# Mus musculus Syne1 (Nesprin-1)

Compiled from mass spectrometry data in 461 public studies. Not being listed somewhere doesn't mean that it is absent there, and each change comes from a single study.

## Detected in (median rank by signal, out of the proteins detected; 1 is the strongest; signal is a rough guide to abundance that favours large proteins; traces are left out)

- forebrain  no. 21 of 7600 (1 study)
- thalamus  no. 85 of 8800 (1 study)
- lung neutrophils  no. 62 of 4000 (2 studies, 60 to 63)
- blood basophils  no. 64 of 3700 (1 study)
- B16-F10 cells  no. 130 of 7400 (1 study)
- glomerular endothelial cells  no. 120 of 4000 (1 study)
- cortical GFP-negative cells  no. 160 of 3900 (2 studies, 150 to 170)
- blood myeloid cells  no. 230 of 6000 (1 study)
- 3T3-L1 adipocytes  no. 160 of 3000 (1 study)
- heart infarct border zone  no. 180 of 2900 (1 study)
- glomeruli  no. 360 of 9700 (1 study)
- Pfa1 cells  no. 280 of 4100 (1 study)
- dentate gyrus granule cell layer  no. 280 of 3700 (1 study)
- diaphragm  no. 450 of 6100 (1 study)
- prefrontal cortex  no. 430 of 5600 (4 studies, 53 to 710)
- Hoxb8-derived neutrophils  no. 420 of 3900 (1 study)
- cone photoreceptors  no. 230 of 1100 (1 study)
- cortical neurons  no. 560 of 6000 (3 studies, 240 to 2000)
- peritoneal fluid  no. 94 of 160 (1 study)
- lineage-negative bone marrow cells  no. 590 of 4000 (1 study)
- intestinal smooth muscle  no. 300 of 960 (1 study)
- mesangial cells  no. 580 of 3500 (1 study)
- kidney glomerulus  no. 930 of 8800 (1 study)
- forearm bone  no. 800 of 6400 (1 study)
- liver sinusoidal endothelial cells  no. 840 of 6500 (1 study)
- pelvis  no. 820 of 6100 (1 study)
- femur  no. 830 of 6200 (1 study)
- MIN6 cells  no. 1000 of 8300 (1 study)
- hepatoma cells  no. 1000 of 8600 (1 study)
- aortic arch  no. 500 of 1900 (2 studies, 310 to 680)
- cortical astrocytes  no. 920 of 6500 (1 study)
- nucleus pulposus  no. 750 of 4300 (1 study)
- neuroblastoma tumor  no. 1100 of 8200 (2 studies, 250 to 1900)
- synovial fluid  no. 520 of 2000 (1 study)
- calvaria  no. 800 of 4600 (1 study)
- naive CD4+ T cells  no. 780 of 4200 (2 studies, 650 to 920)
- corpus callosum  no. 890 of 5100 (2 studies, 690 to 1100)
- primary neurons  no. 1200 of 9200 (1 study)
- tibialis anterior muscle  no. 630 of 2400 (2 studies, 170 to 1100)
- alveolar macrophages  no. 840 of 4000 (1 study)
- gastrocnemius muscle  no. 780 of 3400 (5 studies, 140 to 2500)
- cerebral microvessels  no. 720 of 2300 (1 study)
- bone marrow-derived macrophages  no. 1200 of 6100 (7 studies, 660 to 3700)
- kidney abscess (Mus musculus with Staphylococcus aureus)  no. 700 of 2100 (1 study)
- urine  no. 370 of 580 (1 study)
- dorsal root ganglion  no. 1400 of 7900 (3 studies, 370 to 3100)
- neural retina  no. 1200 of 5300 (1 study)
- ML-1 cells  no. 1300 of 7000 (1 study)
- bone marrow  no. 1100 of 4400 (4 studies, 240 to 1200)
- NSC-34 cells  no. 1300 of 6300 (1 study)
- cerebellum  no. 1100 of 4500 (10 studies, middle half 650 to 1700)
- AML12 cells  no. 1200 of 5800 (2 studies, 1200 to 1300)
- cardiomyocytes  no. 1200 of 5800 (2 studies, 730 to 1800)
- brain  no. 1200 of 5000 (40 studies, middle half 300 to 2000)
- spinal cord stem cell cultures  no. 1200 of 4900 (1 study)
- hippocampal CA pyramidal cell layer  no. 1000 of 3800 (1 study)
- liver endothelial cells  no. 1100 of 4100 (1 study)
- calvarial osteoblasts  no. 1200 of 4800 (1 study)
- N9 microglia  no. 1400 of 6300 (1 study)
- thoracic aorta  no. 1600 of 7900 (1 study)
- fibroblasts  no. 1500 of 6400 (2 studies)
- preosteoclasts  no. 1400 of 5600 (1 study)
- intestinal crypt (Paneth cell-enriched)  no. 580 of 1000 (1 study)
- MII oocytes  no. 900 of 2300 (1 study)
- striatum  no. 1400 of 5700 (7 studies, 37 to 2600)
- adipose tissue  no. 1500 of 6500 (1 study)
- left ventricle  no. 1300 of 4800 (3 studies, 530 to 2600)
- frontal cortex  no. 1400 of 5400 (2 studies, 880 to 1900)
- small intestine  no. 1500 of 6000 (2 studies, 530 to 2500)
- kidney tubules  no. 1400 of 5600 (1 study)
- hippocampus  no. 1300 of 4400 (36 studies, middle half 790 to 2100)
- monocytic MDSCs  no. 840 of 1900 (1 study)
- hypothalamus  no. 1600 of 6200 (6 studies, 860 to 3100)
- cerebral cortex  no. 1400 of 5000 (13 studies, middle half 700 to 2400)
- rectus femoris muscle  no. 1000 of 2700 (1 study)
- forepaw  no. 870 of 1800 (1 study)
- nucleus accumbens  no. 1500 of 5400 (1 study)
- bEnd.3 cells  no. 1500 of 5600 (1 study)
- muscle  no. 1200 of 3500 (2 studies, 660 to 1800)
- embryonic fibroblasts  no. 1700 of 6400 (16 studies, middle half 1100 to 2900)
- aorta  no. 1400 of 4400 (3 studies, 770 to 3000)
- lung  no. 1600 of 5800 (15 studies, middle half 1100 to 2400)
- olfactory bulb  no. 1500 of 5200 (2 studies, 1200 to 1900)
- alveolar type 2 cells  no. 1300 of 3700 (1 study)
- Th17 cells  no. 1700 of 6000 (1 study)
- Purkinje cells  no. 1100 of 2600 (1 study)
- spinal cord  no. 1200 of 3300 (3 studies, 560 to 2600)
- astrocytes  no. 1800 of 6800 (2 studies, 1700 to 1900)
- brain endothelial cells  no. 1400 of 4300 (5 studies, 110 to 1900)
- mini-oocytes  no. 1700 of 6000 (1 study)
- heart  no. 1500 of 4100 (19 studies, middle half 820 to 2200)
- abscess interface (Mus musculus with Staphylococcus aureus)  no. 1100 of 2200 (1 study)
- blood progenitor cells  no. 2100 of 8300 (1 study)
- cortical cultures  no. 1500 of 4200 (1 study)
- kidney  no. 1700 of 5800 (15 studies, middle half 1200 to 2000)
- cortex  no. 1500 of 4200 (3 studies, 930 to 2600)
- lens fiber cells  no. 1200 of 2300 (1 study)
- aortic root  no. 1200 of 2400 (1 study)
- skeletal muscle  no. 1500 of 3700 (10 studies, middle half 910 to 2400)
- pericytes  no. 1700 of 5000 (1 study)
- retina  no. 1600 of 4500 (11 studies, middle half 1100 to 2000)
- muscle stem cells  no. 1900 of 5900 (2 studies, 340 to 3500)
- pancreatic cancer cells  no. 2100 of 7100 (1 study)
- forebrain excitatory neurons  no. 1800 of 4700 (1 study)
- midbrain  no. 1900 of 5100 (1 study)
- colon  no. 2300 of 7500 (5 studies, 640 to 6800)
- paw skin  no. 2300 of 6900 (2 studies, 1700 to 2800)
- brown adipose tissue  no. 2000 of 5400 (4 studies, 630 to 4300)
- embryonic cerebral cortex  no. 2200 of 6200 (2 studies, 1400 to 3000)
- tenocytes  no. 2200 of 6200 (1 study)
- ventral tegmental area  no. 1600 of 3200 (1 study)
- right ventricle  no. 2000 of 4800 (2 studies, 1300 to 2600)
- soleus muscle  no. 2000 of 4900 (4 studies, 1400 to 2500)
- dentate gyrus  no. 1800 of 3800 (2 studies, 1700 to 1900)
- mast cells  no. 2400 of 6600 (1 study)
- heart left ventricle  no. 2100 of 5000 (3 studies, 490 to 2300)
- spleen  no. 2500 of 6600 (11 studies, middle half 1800 to 3100)
- AML cells  no. 2300 of 5600 (1 study)
- leukemia stem cells  no. 2400 of 6100 (2 studies, 1300 to 3400)
- sciatic nerve  no. 2600 of 7000 (3 studies, 2000 to 4000)
- liver  no. 2300 of 5700 (38 studies, middle half 1700 to 3500)
- T cells  no. 2400 of 6100 (3 studies, 2000 to 4700)
- saliva  no. 1600 of 2700 (1 study)
- E0771 cells  no. 2400 of 6000 (1 study)
- KPK cells  no. 1900 of 3700 (1 study)
- cortical cultures (Mus musculus with Human alphaherpesvirus 1)  no. 2100 of 4100 (1 study)
- reprogrammed hepatocytes  no. 2000 of 3800 (1 study)
- podocytes  no. 2400 of 5500 (2 studies, 180 to 4700)
- activated splenocytes  no. 2300 of 5000 (1 study)
- hepatocytes  no. 2400 of 5400 (2 studies, 1300 to 3600)
- CD4+ T cells  no. 2800 of 7100 (5 studies, 1200 to 4400)
- microglia  no. 2500 of 5500 (4 studies, 1100 to 3900)
- osteoclasts  no. 2000 of 3500 (1 study)
- lung fibroblasts  no. 2900 of 7100 (1 study)
- stomach  no. 3000 of 7700 (3 studies, 2800 to 4500)
- Neuro-2a cells  no. 2900 of 7200 (2 studies, 1600 to 4300)
- thymus  no. 3100 of 7900 (2 studies, 2800 to 3300)
- cortical neurons (Mus musculus with West Nile virus)  no. 2400 of 4800 (1 study)
- circle of Willis  no. 2200 of 4000 (1 study)
- cardiac outflow tract  no. 2800 of 6200 (1 study)
- γδT17 cells  no. 2700 of 6100 (1 study)
- bone marrow monocytes  no. 2300 of 4100 (1 study)
- glomerulus  no. 2500 of 5100 (4 studies, 1700 to 3800)
- IMG microglial cells  no. 3100 of 7700 (2 studies, 2000 to 4200)
- NIH-3T3 cells  no. 2600 of 5300 (4 studies, 510 to 4100)
- BV-2 cells  no. 2400 of 4300 (2 studies, 1600 to 3200)
- fetal liver HSPCs  no. 2200 of 3800 (1 study)
- subcutaneous adipose tissue  no. 3400 of 8700 (1 study)
- C2C12 cells  no. 3100 of 7200 (1 study)
- gonadal white adipocytes  no. 3200 of 7600 (1 study)
- large intestine  no. 3200 of 7300 (1 study)
- bone marrow-derived dendritic cells  no. 2100 of 3200 (1 study)
- visceral adipose tissue  no. 3500 of 8700 (1 study)
- immortalized bone marrow-derived macrophages  no. 2500 of 4300 (2 studies, 2100 to 2900)
- quadriceps muscle  no. 2600 of 4700 (2 studies, 2500 to 2600)
- GT1-7 cells  no. 2400 of 4200 (1 study)
- skin fibroblasts  no. 2800 of 5400 (1 study)
- iKras PDAC cells  no. 2700 of 5100 (1 study)
- macrophages  no. 2800 of 5500 (2 studies, 2600 to 3000)
- CD8+ T cells  no. 3100 of 6700 (8 studies, middle half 2700 to 3800)
- LLC cells  no. 2900 of 5500 (1 study)
- C2C12 myotubes  no. 2400 of 3800 (3 studies, 1100 to 2500)
- spleen T cells  no. 2300 of 3300 (1 study)
- mixed forebrain culture  no. 2300 of 3300 (1 study)
- lung tumor  no. 2900 of 5500 (1 study)
- Hoxb8-derived macrophages  no. 2800 of 5100 (2 studies, 1600 to 4000)
- activated B cells  no. 3500 of 7800 (2 studies, 2800 to 4200)
- KP-1 cells  no. 2400 of 3600 (1 study)
- ovary  no. 3300 of 6900 (2 studies, 2700 to 4000)
- cancer-associated fibroblasts  no. 3000 of 5500 (1 study)
- epididymal white adipose tissue  no. 3200 of 6200 (3 studies, 3100 to 3500)
- colon epithelial cells  no. 3200 of 6200 (2 studies, 2800 to 3600)
- naive CD8+ T cells  no. 2800 of 4700 (2 studies, 2400 to 3300)
- gonadal adipose tissue  no. 3300 of 6400 (1 study)
- T-cell blasts  no. 2700 of 4100 (1 study)
- pluripotent stem cells  no. 3600 of 7000 (1 study)
- Th2 cells  no. 3600 of 7200 (2 studies, 2900 to 4400)
- testis  no. 4100 of 8900 (2 studies, 3300 to 4900)
- subcutaneous white adipose tissue  no. 3800 of 7100 (2 studies, 3200 to 4300)
- primary myoblasts  no. 3200 of 5000 (2 studies, 2300 to 4000)
- lymph node T cells  no. 3800 of 7000 (1 study)
- hippocampal neurons  no. 4000 of 8000 (1 study)
- B cells  no. 3800 of 7000 (2 studies, 3300 to 4200)
- natural killer cells  no. 3100 of 4600 (1 study)
- Ba/F3 cells  no. 3200 of 4900 (1 study)
- pancreas  no. 3900 of 7400 (2 studies, 2900 to 4900)
- MH22a cells  no. 3600 of 6300 (1 study)
- bone marrow inflammatory monocytes  no. 3800 of 6700 (1 study)
- activated CD4+ T cells  no. 3100 of 4400 (1 study)
- embryonic stem cells  no. 3400 of 5300 (4 studies, 3100 to 5000)
- immortalized macrophages  no. 3400 of 4900 (1 study)
- intestine  no. 4400 of 7800 (2 studies, 4300 to 4600)
- jejunum  no. 3700 of 5400 (3 studies, 2400 to 3800)
- embryo head  no. 4600 of 7400 (1 study)
- MutuDC cells  no. 4400 of 6400 (1 study)

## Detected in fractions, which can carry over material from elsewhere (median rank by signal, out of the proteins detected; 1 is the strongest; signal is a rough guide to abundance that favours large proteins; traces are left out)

- forebrain excitatory neurons, nucleus  no. 12 of 2100 (1 study)
- cerebral cortex, synaptoneurosomes  no. 52 of 8600 (1 study)
- spinal cord, insoluble fraction  no. 96 of 3800 (1 study)
- brain, pericentric heterochromatin  no. 130 of 2800 (1 study)
- hippocampus, plaque penumbra 2  no. 57 of 440 (1 study)
- hippocampus, synaptic membranes  no. 200 of 2900 (1 study)
- prefrontal cortex, synaptic membranes  no. 220 of 3100 (1 study)
- cerebellum, synaptic membranes  no. 230 of 3000 (1 study)
- striatum, synaptic membranes  no. 280 of 3000 (1 study)
- hippocampus, soluble fraction  no. 230 of 1500 (1 study)
- brain, synaptic vesicles  no. 430 of 3100 (1 study)
- dermal microvascular endothelial cells, extracellular vesicles  no. 460 of 3300 (1 study)
- synaptosomes  no. 440 of 3000 (1 study)
- gastrocnemius muscle, soluble fraction  no. 610 of 4300 (1 study)
- brain, nucleus  no. 520 of 3100 (1 study)
- cerebral cortex, synaptosomes  no. 760 of 6400 (2 studies, 280 to 1300)
- blood plasma, extracellular vesicles  no. 420 of 1500 (1 study)
- heart, membranes  no. 780 of 4900 (1 study)
- hippocampus, FACS-sorted mossy fiber synaptosomes  no. 590 of 2400 (1 study)
- inferior colliculus, synaptosome-enriched P2 fraction  no. 820 of 4700 (1 study)
- brain, synaptoneurosomes  no. 820 of 4300 (1 study)
- bone marrow neutrophils, neutrophil extracellular traps  no. 990 of 4600 (1 study)
- brain, membranes  no. 920 of 3900 (3 studies, 130 to 940)
- retina photoreceptor segments, photoreceptor segments  no. 830 of 3000 (1 study)
- striatum, synaptosomes  no. 1400 of 7800 (1 study)
- heart left ventricle, soluble fraction  no. 1100 of 3800 (1 study)
- hippocampus, synaptosomes  no. 1300 of 5000 (3 studies, 310 to 1400)
- hippocampus, cytosol  no. 1800 of 7800 (1 study)
- cerebral cortex, cytosol  no. 1900 of 8200 (1 study)

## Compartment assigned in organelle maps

- nucleus  liver

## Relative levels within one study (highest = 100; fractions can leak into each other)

- glomerular endothelial cells 100, podocytes 87, mesangial cells 24
- brain 100, kidney 33, liver 32
- brain pericentric heterochromatin 100, brain nucleus 21, liver nucleus 1, liver pericentric heterochromatin 1
- cerebellum 100, cerebral cortex 45, hippocampus 41
- brain 100, liver 35, kidney 35
- bone marrow 100, brain 72, lung 58, skeletal muscle 57, down to kidney 26
- dorsal spinal cord 100, dorsal root ganglion 29, sciatic nerve 19, paw skin 11
- cerebellum 100, tectum 52, olfactory bulb 50, frontal cortex 49, down to hippocampus 42

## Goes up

- trametinib plus nintedanib (7 days) vs untreated — secreted proteins in concentrated culture supernatant of mouse 9091 pancreatic cancer cells — 1.6× (n=3)
- rapamycin vs no rapamycin, both with anti-IgM + anti-CD40 + IL-4 — primary B cells from mouse lymph nodes, activated in culture — 2.8× (n=3)
- quizartinib (24 h) vs untreated — mouse Ba/F3 cells expressing FLT3-ITD with the insertion in the juxtamembrane domain — 3.3× (n=4)
- quizartinib (24 h) vs untreated — mouse Ba/F3 cells expressing FLT3-ITD with the insertion in the tyrosine kinase domain — 2.8× (n=4)
- Compound 27 Elovl1 inhibitor (5 days) vs vehicle — cytoplasmic fraction of bone marrow cells from INR leukemic mice co-cultured with bone marrow endothelial cells — 1.6× (n=3)
- LPS (24 h) vs untreated, wild type — bone marrow-derived macrophages from mice — 4.7× (n=3)
- LPS (48 h) vs untreated, wild type — bone marrow-derived macrophages from mice — 4.6× (n=3)
- 4 weeks vs 1 week of age — brain of C57BL/6J mice — 1.9× (n=9)
- sorafenib vs DMSO — C2C12 mouse myotubes — 2.2× (n=3)
- Usp30 knockout vs wild type, IL-2 maintained — in vitro activated cytotoxic T lymphocytes from mouse, maintained in IL-2 — 2× (n=4)
- Usp30 knockout vs wild type, both restimulated with anti-CD3 for 4.5 h — in vitro activated cytotoxic T lymphocytes from mouse, maintained in IL-2 — 1.8× (n=4)
- Usp30 knockout vs wild type, both restimulated with anti-CD3 for 4.5 h plus cycloheximide — in vitro activated cytotoxic T lymphocytes from mouse, maintained in IL-2 — 1.9× (n=4)
- CYLD-deficient vs wild-type, day 3 of reprogramming — mouse embryonic fibroblasts and early iPSC colonies during reprogramming with Yamanaka factors — 1.5× (n=3)
- 2iL to serum/LIF for 7 days vs 2iL — mouse E14Tg2a embryonic stem cells — 2.5× (n=3)
- Rbm20 R636Q knock-in vs wild type — NP-40 soluble fraction of left ventricles of 14-17 week old mice — 1.5× (n=6)
- day 4 neutrophils vs day 0 progenitors, control cells — neutrophils differentiated from mouse Hoxb8 cells for 4 days vs mouse Hoxb8 cell-derived progenitors, before differentiation — 460× (n=3)
- Mycobacterium tuberculosis infection (MOI 5, 24 h) vs uninfected — J774.2 mouse macrophage cells — 1.7× (n=3)
- lean-mouse adipocyte EVs (SEC) vs vehicle — SILAC heavy-labelled mouse MIN6 insulinoma cells — 2.1× (n=4)
- lean-mouse adipocyte EVs (ultracentrifugation) vs vehicle — SILAC heavy-labelled mouse MIN6 insulinoma cells — 2.1× (n=4)
- obese-mouse adipocyte EVs (ultracentrifugation) vs vehicle — SILAC heavy-labelled mouse MIN6 insulinoma cells — 1.9× (n=4)
- 4F mini-oocytes (day 21) vs in vivo fully grown oocytes — oocyte-like cells (mini-oocytes) induced in culture from mouse embryonic stem cells vs fully grown oocytes collected from ovaries of mice — 11× (n=3)
- 8F mini-oocytes (day 21) vs in vivo fully grown oocytes — oocyte-like cells (mini-oocytes) induced in culture from mouse embryonic stem cells vs fully grown oocytes collected from ovaries of mice — 7.2× (n=3)
- monocytic MDSC vs TAM — purified monocytic myeloid-derived suppressor cells differentiated ex vivo from bone marrow of C57BL/6 mice vs ex vivo differentiated bone marrow-derived myeloid cells of C57BL/6 mice cultured in B16F0-MCSF conditioned medium — 2.4× (n=3)
- ERK inhibitor (24 h) vs DMSO — primary myoblasts isolated from mouse gastrocnemius muscle and expanded in culture — 4.5× (n=3)
- treated vs untreated — proximal colon of mice — quantified only in proximal colon treated (n=8)

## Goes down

- anti-CD40 (40 h) vs naive — B cells purified from lymph nodes of adult C57BL/6 mice — 1.7× (n=3)
- GATA-2 -77 enhancer mutant vs wild type — FACS-sorted blood progenitor cells from mice — 5.8× (n=3)
- repetitive mild closed head injury with vehicle vs naive uninjured — brain of adult male C57BL/6 mice — 2× (n=4)
- CD3/CD28 activation for 24 h vs non-stimulated, empty vector — primary CD4+ T cells from mice transduced with an empty vector — 1.7× (n=4)
- CD3/CD28 activation for 48 h vs non-stimulated, empty vector — primary CD4+ T cells from mice transduced with an empty vector — 1.8× (n=4)
- CD3/CD28 stimulation for 48 h vs not stimulated, Foxk1 knockout — CD8+ T cells from wild-type mice — 3.3× (n=4)
- DSS colitis day 10 vs healthy — decellularized extracellular matrix of colon from mice — 1.6× (n=5)
- DSS colitis day 38 vs healthy — decellularized extracellular matrix of colon from mice — 1.9× (n=5)
- DSS colitis day 80 vs healthy — decellularized extracellular matrix of colon from mice — 2.2× (n=5)
- day 3 vs day 0 of reprogramming, wild-type — mouse embryonic fibroblasts and early iPSC colonies during reprogramming with Yamanaka factors — 2× (n=3)
- day 3 vs day 0 of reprogramming, CYLD-deficient — mouse embryonic fibroblasts and early iPSC colonies during reprogramming with Yamanaka factors — 1.9× (n=3)
- COX10 knockout vs wild type — gastrocnemius muscle of adult male mice — 1.5× (n=3)
- unilateral ureteral obstruction vs sham operation — kidney of adult mice — 2× (n=5)
- AML1-ETO-driven vs MLL-AF9-driven leukemia — leukemia stem cell-enriched GFP+Kit+ bone marrow cells from mice transplanted with LSK cells transduced with an oncogene — 2.8× (n=4)
- advanced NASH (fibrotic) vs normal — liver of mice — 1.9× (n=8)
- zileuton vs vehicle gel, both with imiquimod — back skin of adult mice — 1.6× (n=6)
- anti-IL-17RA antibody vs vehicle gel, both with imiquimod — back skin of adult mice — 1.7× (n=6)

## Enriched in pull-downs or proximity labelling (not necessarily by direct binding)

- PROX1 pull-down vs IgG control — chromatin immunoprecipitates from formaldehyde-crosslinked liver of C57BL/6N mice — quantified only in PROX1 (n=4)

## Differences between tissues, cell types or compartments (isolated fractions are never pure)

- isolated brain endothelial cells vs full brain tissue — Mus musculus — 1.7× higher (n=4)
- cerebellum vs frontal cortex — Mus musculus — 2× higher (n=8)
- GFP-positive interneurons vs GFP-negative cells, both sham — Mus musculus — 1.6× higher (n=6)
- dentate gyrus granule cells vs CA pyramidal cells — Mus musculus — 4.3× higher (n=2)
- dorsal spinal cord vs dorsal root ganglia — Mus musculus — 3.4× higher (n=6)
- kidney vs brain — Mus musculus — 3.1× lower (n=2)
- kidney vs brain — Mus musculus — 2.9× lower (n=2)
- abscess vs cortex, 4 days post infection — Mus musculus — quantified only in Abscess 4 dpi (n=3)
- liver vs brain — Mus musculus — 3.1× lower (n=2)
- liver vs brain — Mus musculus — 2.8× lower (n=2)
- lung vs liver, ZT7 — Mus musculus nuclear extract — 2.1× higher (n=3)
- lung vs liver, ZT10 — Mus musculus nuclear extract — 4× higher (n=3)
- mesangial cells vs endothelial cells — Mus musculus — 4.1× lower (n=5)
- outer nuclear layer vs photoreceptor segments, in control mice — Mus musculus — 7.3× lower (n=6)
- exosomes vs parental cell lysate — Mus musculus T-cell blasts — 1.7× higher (n=3)

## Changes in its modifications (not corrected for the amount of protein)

- S5952 phosphorylation (Q6ZWR6): human ULK1 re-expression vs vector control, both starved in HBSS — ULK1/ULK2 double knockout mouse embryonic fibroblasts — 7.4× higher (n=5)
- S7853 phosphorylation (Q6ZWR6): pilocarpine-induced status epilepticus vs mock treatment, both 4 h after, diazepam given to both — hippocampus of adult male C57BL/6N mice — 1.3× higher (n=4)
- S8386 phosphorylation (Q6ZWR6): human ULK1 re-expression vs vector control, both starved in HBSS — ULK1/ULK2 double knockout mouse embryonic fibroblasts — 7.8× higher (n=5)